== Rbmx (RNA-binding motif protein, X chromosome) in Rattus norvegicus ==

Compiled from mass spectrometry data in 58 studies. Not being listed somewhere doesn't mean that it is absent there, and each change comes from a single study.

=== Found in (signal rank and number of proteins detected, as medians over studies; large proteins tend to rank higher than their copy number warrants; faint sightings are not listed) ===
atrial cardiomyocytes; rank 190 of 4400 (1 study)
INS-1 cells; rank 250 of 5000 (1 study)
oligodendrocyte precursor cells; rank 410 of 3400 (1 study)
lung; rank 500 of 5100 (3 studies, 430 to 2200)
bone marrow mesenchymal stromal cells; rank 610 of 7300 (1 study)
spleen; rank 390 of 2600 (1 study)
NR8383 cells; rank 790 of 6000 (1 study)
cardiomyocytes; rank 740 of 4700 (2 studies, 290 to 1200)
INS-1E cells; rank 1000 of 6300 (2 studies, 860 to 1200)
testis; rank 820 of 2900 (3 studies, 740 to 820)
right atrium; rank 1200 of 5700 (1 study)
visual cortex; rank 670 of 1900 (1 study)
brain; rank 880 of 3200 (7 studies, 710 to 1900)
left atrium; rank 1200 of 5600 (1 study)
submandibular gland; rank 1100 of 4700 (1 study)
hippocampus; rank 1200 of 4800 (5 studies, 440 to 2300)
cardiomyocyte-neuron co-culture; rank 870 of 2500 (1 study)
colon; rank 780 of 1800 (1 study)
heart; rank 1200 of 4300 (6 studies, 530 to 2200)
kidney; rank 1200 of 4000 (6 studies, 760 to 3100)
cultured neuronal cells; rank 1500 of 6300 (1 study)
right ventricle; rank 1500 of 5300 (1 study)
liver; rank 1200 of 3100 (6 studies, 920 to 3500)
C6 cells; rank 780 of 1300 (1 study)
left ventricle; rank 1600 of 5400 (1 study)
frontal cortex; rank 1700 of 5800 (2 studies, 770 to 2600)
spinal cord; rank 2000 of 6200 (3 studies, 1800 to 4900)
skeletal muscle; rank 1000 of 1700 (1 study)
cerebellum molecular layer; rank 1900 of 5100 (1 study)
cortical neurons; rank 2000 of 4700 (1 study)
INS-1 832/13 cells; rank 1700 of 3200 (1 study)
heart primordium; rank 2900 of 7200 (1 study)
primitive heart tube; rank 2900 of 7100 (1 study)
cerebellar white matter; rank 2600 of 4900 (1 study)
medial prefrontal cortex; rank 2800 of 4500 (1 study)
R28 cells; rank 2800 of 4200 (1 study)
medial amygdala; rank 2900 of 4500 (1 study)
nucleus accumbens; rank 3300 of 5900 (2 studies, 2000 to 4600)
trigeminal ganglion; rank 3200 of 4800 (1 study)
kidney tubules; rank 4000 of 5900 (1 study)
neurointermediate lobe of pituitary; rank 4400 of 7400 (2 studies, 3900 to 5000)
glomerulus; rank 4200 of 6200 (1 study)

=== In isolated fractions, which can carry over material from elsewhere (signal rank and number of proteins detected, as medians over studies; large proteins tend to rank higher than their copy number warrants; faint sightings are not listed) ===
forebrain, nucleus; rank 18 of 850 (1 study)
INS-1E cells, nucleus; rank 280 of 9300 (1 study)
liver, microsomes; rank 490 of 5400 (1 study)
INS-1E cells, membranes; rank 960 of 9300 (1 study)
hippocampus, synaptoneurosomes; rank 830 of 3800 (1 study)

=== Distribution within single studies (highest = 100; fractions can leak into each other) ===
spleen 100, lung 78, brain 67, kidney 57, down to skeletal muscle 22
lung 100, kidney 86, skeletal muscle 37, testis 33
fractions of INS-1E cells: nucleus 100, membranes 16, whole 12, cytoplasm 2

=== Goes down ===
membrane-enriched fraction of rat L6 myoblast cell line differentiated into myotubes | 1 day of differentiation vs undifferentiated myoblasts | 1.5× (n=3)
membrane-enriched fraction of rat L6 myoblast cell line differentiated into myotubes | 3 days of differentiation vs undifferentiated myoblasts | 1.9× (n=3)
membrane-enriched fraction of rat L6 myoblast cell line differentiated into myotubes | 7-day myotubes vs undifferentiated myoblasts | 2.1× (n=3)
primary oligodendrocyte precursor cells from neonatal rat cortex, differentiated in culture | 6 days of differentiation vs undifferentiated | 1.8× (n=2)

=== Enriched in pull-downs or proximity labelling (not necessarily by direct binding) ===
RNA-interactome-capture pull-downs from cultured neonatal rat cardiomyocytes | UV crosslinked vs non-crosslinked, phenylephrine-treated cells | quantified only in PE UV (n=2)

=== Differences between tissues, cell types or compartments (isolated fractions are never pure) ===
Rattus norvegicus | brain vs liver | 1.6× higher (n=3)
Rattus norvegicus INS-1E cells | cytoplasm vs total lysate | 8.6× lower (n=3)
Rattus norvegicus INS-1E cells | nucleus vs total lysate | 7.8× higher (n=3)
Rattus norvegicus | skeletal muscle vs liver, both fresh frozen | 2× lower (n=4)
Rattus norvegicus | leg muscle vs kidney | 2× lower (n=4)
Rattus norvegicus | testis vs liver, both fresh frozen | 1.6× higher (n=4)
Rattus norvegicus | testis vs kidney | 2.5× lower (n=4)
Rattus norvegicus | testis vs liver | 1.6× higher (n=3)